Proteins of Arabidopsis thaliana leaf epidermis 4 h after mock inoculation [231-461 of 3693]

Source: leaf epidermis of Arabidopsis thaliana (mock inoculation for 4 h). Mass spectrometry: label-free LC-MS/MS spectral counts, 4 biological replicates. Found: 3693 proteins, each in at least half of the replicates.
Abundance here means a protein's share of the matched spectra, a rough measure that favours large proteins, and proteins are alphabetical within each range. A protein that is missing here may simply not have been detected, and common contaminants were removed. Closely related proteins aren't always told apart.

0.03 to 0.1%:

| gene | protein |
| --- | --- |
| ACBP6 | Acyl-CoA-binding domain-containing protein 6 |
| ACLA-3 | ATP-citrate synthase alpha chain protein 3 |
| ACO2 | Aconitate hydratase 2, mitochondrial |
| ACT7 | Actin-7 |
| ACX3 | Acyl-coenzyme A oxidase 3, peroxisomal |
| ADG2 | Glucose-1-phosphate adenylyltransferase large subunit 1, chloroplastic |
| AGT1 | Serine--glyoxylate aminotransferase |
| AIG2LB | AIG2-like protein B |
| ALATS | Alanine--tRNA ligase |
| ALDH10A8 | Aminoaldehyde dehydrogenase ALDH10A8, chloroplastic |
| ALDH12A1 | Delta-1-pyrroline-5-carboxylate dehydrogenase 12A1, mitochondrial |
| ALDH3F1 | Aldehyde dehydrogenase family 3 member F1 |
| ALDH5F1 | Succinate-semialdehyde dehydrogenase, mitochondrial |
| APA1 | Aspartic proteinase A1 |
| ASP2 | Aspartate aminotransferase, cytoplasmic isozyme 1 |
| At1g04420 | NAD(P)-linked oxidoreductase superfamily protein |
| At1g14810 | semialdehyde dehydrogenase family protein |
| At1g33600 | Leucine-rich repeat (LRR) family protein |
| At1g52360 | Coatomer subunit beta'-2 |
| At1g58270 | TRAF-like family protein |
| At1g71500 | Rieske (2Fe-2S) domain-containing protein |
| At1g74260 | Probable phosphoribosylformylglycinamidine synthase, chloroplastic/mitochondrial |
| At2g20360 | NADH dehydrogenase [ubiquinone] 1 alpha subcomplex subunit 9, mitochondrial |
| At2g29340 | Tropinone reductase homolog At2g29340 |
| At2g34810 | Berberine bridge enzyme-like 16 |
| At2g37660 | Uncharacterized protein At2g37660, chloroplastic |
| At3g13930 | Dihydrolipoyllysine-residue acetyltransferase component 2 of pyruvate dehydrogenase complex, mitochondrial |
| At3g23600 | alpha/beta-Hydrolases superfamily protein |
| At3g24170 | Glutathione reductase, cytosolic |
| At3g26450 | Polyketide cyclase/dehydrase and lipid transport superfamily protein |
| At3g26720 | Alpha-mannosidase At3g26720 |
| At3g47520 | Malate dehydrogenase, chloroplastic |
| At3g58610 | Ketol-acid reductoisomerase, chloroplastic |
| At3g62120 | Proline--tRNA ligase, cytoplasmic |
| At4g18440 | L-Aspartase-like family protein |
| At4g31480 | Coatomer subunit beta-1 |
| At4g32260 | ATPase, F0 complex, subunit B/B', bacterial/chloroplast |
| At5g02240 | Uncharacterized protein At5g02240 |
| At5g05010 | Coatomer subunit delta |
| At5g08530 | NADH dehydrogenase [ubiquinone] flavoprotein 1, mitochondrial |
| At5g12950 | Putative glycosyl hydrolase of unknown function (DUF1680) |
| At5g13450 | ATP synthase subunit O, mitochondrial |
| At5g13980 | Probable alpha-mannosidase At5g13980 |
| At5g55070 | Dihydrolipoyllysine-residue succinyltransferase component of 2-oxoglutarate dehydrogenase complex 1, mitochondrial |
| At5g58330 | Malate dehydrogenase [NADP], chloroplastic |
| atpF | ATP synthase subunit b, chloroplastic |
| BCA2 | Beta carbonic anhydrase 2, chloroplastic |
| BETAC-AD | Beta-adaptin-like protein C |
| BFRUCT4 | Acid beta-fructofuranosidase 4, vacuolar |
| BG2 | Glucan endo-1,3-beta-glucosidase, acidic isoform |
| BGAL8 | Beta-galactosidase 8 |
| BIG5 | Brefeldin A-inhibited guanine nucleotide-exchange protein 5 |
| BSL1 | Serine/threonine-protein phosphatase BSL1 |
| BTR1 | Protein BTR1 |
| BXL1 | Beta-D-xylosidase 1 |
| BXL7 | Probable beta-D-xylosidase 7 |
| CAC2 | Biotin carboxylase, chloroplastic |
| CAC3 | Acetyl-coenzyme A carboxylase carboxyl transferase subunit alpha, chloroplastic |
| CAD7 | Cinnamyl alcohol dehydrogenase 7 |
| CAS | Calcium sensing receptor, chloroplastic |
| CAT2 | Catalase-2 |
| CCT3 | T-complex protein 1 subunit gamma |
| CCT7 | T-complex protein 1 subunit eta |
| CER2 | Protein ECERIFERUM 2 |
| CGS1 | Cystathionine gamma-synthase 1, chloroplastic |
| CHLM | Magnesium protoporphyrin IX methyltransferase, chloroplastic |
| CHLP | Geranylgeranyl diphosphate reductase, chloroplastic |
| CLPB3 | Chaperone protein ClpB3, chloroplastic |
| CML13 | Probable calcium-binding protein CML13 |
| CML27 | Probable calcium-binding protein CML27 |
| CP29B | RNA-binding protein CP29B, chloroplastic |
| CP31A | 31 kDa ribonucleoprotein, chloroplastic |
| CP33 | RNA-binding protein CP33, chloroplastic |
| CPN20 | 20 kDa chaperonin, chloroplastic |
| CPX1 | Coproporphyrinogen-III oxidase 1, chloroplastic |
| CRD1 | Magnesium-protoporphyrin IX monomethyl ester [oxidative] cyclase, chloroplastic |
| CSP41A | Chloroplast stem-loop binding protein of 41 kDa a, chloroplastic |
| CuAOalpha2 | Amine oxidase [copper-containing] alpha 2, peroxisomal |
| CYP18-4 | Peptidyl-prolyl cis-trans isomerase CYP18-4 |
| DAP | LL-diaminopimelate aminotransferase, chloroplastic |
| DHAD | Dihydroxy-acid dehydratase, chloroplastic |
| DHAR3 | Glutathione S-transferase DHAR3, chloroplastic |
| DRP2B | Dynamin-2B |
| DTC | Mitochondrial dicarboxylate/tricarboxylate transporter DTC |
| E1 ALPHA | Pyruvate dehydrogenase E1 component subunit alpha-1, mitochondrial |
| EBP1 | ERBB-3 BINDING PROTEIN 1 |
| EIF(ISO)4G1 | Eukaryotic translation initiation factor isoform 4G-1 |
| EIF4A1 | Eukaryotic initiation factor 4A-1 |
| ELF5A-2 | Eukaryotic translation initiation factor 5A-2 |
| EMB1467 | NADH dehydrogenase [ubiquinone] iron-sulfur protein 1, mitochondrial |
| EMB2360 | Glutathione reductase, chloroplastic |
| ERD14 | Dehydrin ERD14 |
| FAMT | Farnesoic acid carboxyl-O-methyltransferase |
| FBA3 | Fructose-bisphosphate aldolase 3, chloroplastic |
| FDH | 3-ketoacyl-CoA synthase 10 |
| FKBP62 | Peptidyl-prolyl cis-trans isomerase FKBP62 |
| FLA8 | Fasciclin-like arabinogalactan protein 8 |
| FSD1 | Superoxide dismutase [Fe] 1, chloroplastic |
| FUM1 | Fumarate hydratase 1, mitochondrial |
| GDCST | Aminomethyltransferase, mitochondrial |
| GDH2 | Glutamate dehydrogenase 2 |
| GDI1 | Guanosine nucleotide diphosphate dissociation inhibitor 1 |
| GDPDL3 | Glycerophosphodiester phosphodiesterase GDPDL3 |
| GDPDL4 | Glycerophosphodiester phosphodiesterase GDPDL4 |
| GGH2 | Gamma-glutamyl hydrolase 2 |
| GGP1 | Gamma-glutamyl peptidase 1 |
| GLL23 | Inactive GDSL esterase/lipase-like protein 23 |
| GLN1-2 | Glutamine synthetase cytosolic isozyme 1-2 |
| GLO1 | Glycolate oxidase 1 |
| GLX1 | Lactoylglutathione lyase GLX1 |
| GLYK | D-glycerate 3-kinase, chloroplastic |
| GRF10 | 14-3-3-like protein GF14 epsilon |
| GRF6 | 14-3-3-like protein G-BOX factor 14 lambda |
| GSA2 | Glutamate-1-semialdehyde 2,1-aminomutase 2, chloroplastic |
| GSH2 | Glutathione synthetase, chloroplastic |
| GSTF8 | Glutathione S-transferase F8, chloroplastic |
| GWD1 | Alpha-glucan water dikinase 1, chloroplastic |
| HCF136 | Photosystem II stability/assembly factor HCF136, chloroplastic |
| HEMB1 | Delta-aminolevulinic acid dehydratase 1, chloroplastic |
| HEMC | Porphobilinogen deaminase, chloroplastic |
| HEME2 | Uroporphyrinogen decarboxylase 2, chloroplastic |
| HSP70-10 | Heat shock 70 kDa protein 10, mitochondrial |
| HSP70-9 | Heat shock 70 kDa protein 9, mitochondrial |
| IBI1 | Aspartate--tRNA ligase 2, cytoplasmic |
| IGPS | Indole-3-glycerol phosphate synthase, chloroplastic |
| IMDH2 | 3-isopropylmalate dehydrogenase 2, chloroplastic |
| ISPG | 4-hydroxy-3-methylbut-2-en-1-yl diphosphate synthase (ferredoxin), chloroplastic |
| JAL34 | Jacalin-related lectin 34 |
| LHCA4 | Chlorophyll a-b binding protein 4, chloroplastic |
| LHCB4.1 | Chlorophyll a-b binding protein CP29.1, chloroplastic |
| LLP | Lectin-like protein |
| LPD2 | Dihydrolipoyl dehydrogenase 2, mitochondrial |
| LTA2 | Dihydrolipoyllysine-residue acetyltransferase component 4 of pyruvate dehydrogenase complex, chloroplastic |
| MDAR5 | Monodehydroascorbate reductase, chloroplastic/mitochondrial |
| METK3 | S-adenosylmethionine synthase 3 |
| MFP1 | MAR-binding filament-like protein 1 |
| ML3 | MD-2-related lipid-recognition protein 3 |
| MLP423 | MLP-like protein 423 |
| MLP43 | MLP-like protein 43 |
| MOD1 | Enoyl-[acyl-carrier-protein] reductase [NADH], chloroplastic |
| MPPbeta | Probable mitochondrial-processing peptidase subunit beta, mitochondrial |
| MPT3 | Mitochondrial phosphate carrier protein 3, mitochondrial |
| MTHFR2 | Methylenetetrahydrofolate reductase (NADH) 2 |
| NAD-ME2 | NAD-dependent malic enzyme 2, mitochondrial |
| NMT2 | Phosphoethanolamine N-methyltransferase 2 |
| NSF | Vesicle-fusing ATPase |
| NUDT3 | Nudix hydrolase 3 |
| OSCA3.1 | Hyperosmolality-gated Ca2+ permeable channel 3.1 |
| OXP1 | 5-oxoprolinase 1 |
| P5CSA | Delta-1-pyrroline-5-carboxylate synthase A |
| PAB2 | Polyadenylate-binding protein 2 |
| PAE1 | Proteasome subunit alpha type-5-A |
| PAE11 | Pectin acetylesterase 11 |
| PAF1 | Proteasome subunit alpha type-1-A |
| PAP26 | Bifunctional purple acid phosphatase 26 |
| PATL3 | Patellin-3 |
| PBA1 | Proteasome subunit beta type-6 |
| PBF1 | Proteasome subunit beta type-1 |
| PCK1 | Phosphoenolpyruvate carboxykinase (ATP) 1 |
| PCS1 | Glutathione gamma-glutamylcysteinyltransferase 1 |
| PDH2 | Pyruvate dehydrogenase E1 component subunit beta-1, mitochondrial |
| PDIL1-3 | Protein disulfide isomerase-like 1-3 |
| PDX11 | Pyridoxal 5'-phosphate synthase subunit PDX1.1 |
| PED1 | 3-ketoacyl-CoA thiolase 2, peroxisomal |
| PER34 | Peroxidase 34 |
| petC | Cytochrome b6-f complex iron-sulfur subunit, chloroplastic |
| PGD1 | 6-phosphogluconate dehydrogenase, decarboxylating 1, chloroplastic |
| PGDH1 | D-3-phosphoglycerate dehydrogenase 1, chloroplastic |
| PGIC | Glucose-6-phosphate isomerase, cytosolic |
| PGM2 | Probable 2,3-bisphosphoglycerate-independent phosphoglycerate mutase 2 |
| PKP1 | Plastidial pyruvate kinase 1, chloroplastic |
| PMDH2 | Malate dehydrogenase 2, peroxisomal |
| PMM | Phosphomannomutase |
| POP2 | Gamma-aminobutyrate transaminase POP2, mitochondrial |
| PORC | Protochlorophyllide reductase C, chloroplastic |
| PP2AA1 | Serine/threonine-protein phosphatase 2A 65 kDa regulatory subunit A alpha isoform |
| PPA6 | Soluble inorganic pyrophosphatase 6, chloroplastic |
| PPDK | Pyruvate, phosphate dikinase 1, chloroplastic |
| PRXIIE | Peroxiredoxin-2E, chloroplastic |
| PRXQ | Peroxiredoxin Q, chloroplastic |
| psaC | Photosystem I iron-sulfur center |
| PSAE2 | Photosystem I reaction center subunit IV B, chloroplastic |
| PSAF | Photosystem I reaction center subunit III, chloroplastic |
| PSAL | Photosystem I reaction center subunit XI, chloroplastic |
| PSAT1 | Phosphoserine aminotransferase 1, chloroplastic |
| PSBS | Photosystem II 22 kDa protein, chloroplastic |
| PURA | Adenylosuccinate synthetase, chloroplastic |
| RABH1B | Ras-related protein RABH1b |
| RBG8 | Glycine-rich RNA-binding protein 8 |
| RD21A | Cysteine proteinase RD21A |
| RGGC | RGG repeats nuclear RNA binding protein C |
| RHM1 | Trifunctional UDP-glucose 4,6-dehydratase/UDP-4-keto-6-deoxy-D-glucose 3,5-epimerase/UDP-4-keto-L-rhamnose-reductase RHM1 |
| RIDA | Reactive Intermediate Deaminase A, chloroplastic |
| RPI3 | Probable ribose-5-phosphate isomerase 3, chloroplastic |
| RPL9B | Large ribosomal subunit protein uL6z/uL6y |
| RPN2 | Dolichyl-diphosphooligosaccharide--protein glycosyltransferase subunit 2 |
| RPS3B | Small ribosomal subunit protein uS3y |
| RPS4B | Small ribosomal subunit protein eS4y |
| RPS8A | Small ribosomal subunit protein eS8z |
| RPS9B | Small ribosomal subunit protein uS4z |
| RPT1A | 26S proteasome regulatory subunit 7 homolog A |
| SBP1 | Selenium-binding protein 1 |
| SBT1.4 | Subtilisin-like protease SBT1.4 |
| SEC31B | Protein transport protein SEC31 homolog B |
| SIR | Assimilatory sulfite reductase (ferredoxin), chloroplastic |
| SOX | Sulfite oxidase |
| TCTP1 | Translationally-controlled tumor protein 1 |
| THI1 | Thiamine thiazole synthase, chloroplastic |
| THRRS | Threonine--tRNA ligase, mitochondrial 1 |
| TIC62 | Protein TIC 62, chloroplastic |
| TIF3A1 | Eukaryotic translation initiation factor 3 subunit A |
| TIF4A-2 | Eukaryotic initiation factor 4A-2 |
| TL29 | Thylakoid lumenal 29 kDa protein, chloroplastic |
| TRX3 | Thioredoxin H3 |
| TSA1 | TSK-associating protein 1 |
| TUBB5 | Tubulin beta-5 chain |
| UBP12 | Ubiquitin C-terminal hydrolase 12 |
| UGD2 | UDP-glucose 6-dehydrogenase 2 |
| UGGT | UDP-glucose:glycoprotein glucosyltransferase |
| UP3 | Stress-response A/B barrel domain-containing protein UP3 |
| UPL2 | E3 ubiquitin-protein ligase UPL2 |
| UVR8 | Ultraviolet-B receptor UVR8 |
| UXS3 | UDP-glucuronic acid decarboxylase 3 |
| VCS | Enhancer of mRNA-decapping protein 4 |
| VLN3 | Villin-3 |
| VSP1 | Vegetative storage protein 1 |
| XK2 | Xylulose kinase 2 |
| XTH7 | Probable xyloglucan endotransglucosylase/hydrolase protein 7 |
| XYLA | Xylose isomerase |
| YchF1 | Obg-like ATPase 1 |
| ZEP | Zeaxanthin epoxidase, chloroplastic |